# Metabolites identified in pooled tissues of Pleuropterus multiflorus (Fallopia multiflora) by LC-MS/MS

Pleuropterus multiflorus, also known as Fallopia or Polygonum multiflorum, is a climbing plant of the knotweed family whose tuberous root is used in traditional Chinese medicine. Several of its tissues were pooled and profiled by liquid chromatography with tandem mass spectrometry, and compounds were named by matching fragment spectra to reference libraries. Because the tissues were combined, no compound can be assigned to a particular organ.

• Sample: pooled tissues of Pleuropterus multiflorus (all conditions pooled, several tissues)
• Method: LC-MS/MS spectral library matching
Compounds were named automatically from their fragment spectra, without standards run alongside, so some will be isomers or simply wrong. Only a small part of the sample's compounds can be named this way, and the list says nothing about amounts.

• 4-Oxododecanedioic acid
• 5'-Methylthioadenosine
• Arginine
• Aspartic acid
• Choline
• Citramalic acid
• Citric acid
• Citrulline
• Dehydroascorbic acid
• Dihydroactinidiolide
• Epigallocatechin
• Feruloyltyramine
• FMN
• Gallic acid
• Glutamic acid
• Glutamine
• Guanosine
• Hypaphorine
• Loliolide
• Methionine
• Methyl ferulate
• N-Acetylphenylalanine
• N-Acetyltryptophan
• N-Feruloyl-3-methoxytyramine
• N6-Succinyladenosine
• N6-Threonylcarbamoyladenosine
• Pantothenic acid
• Phenylalanine
• Phloretin
• Phosphocholine
• Piceatannol
• Quinic acid
• Riboflavin
• Sinapic acid
• Threonic acid
• Tryptophan

Alongside amino acids, nucleosides and vitamins such as riboflavin, FMN and pantothenic acid, the list holds several phenolics typical of this plant family: the stilbene piceatannol, gallic acid and epigallocatechin, both linked to tannins, and hydroxycinnamic amides such as feruloyltyramine. The stilbene glucosides and anthraquinones for which the species is best known are not among these library matches. Library matching of pooled material identifies only a small, uneven subset of the metabolome.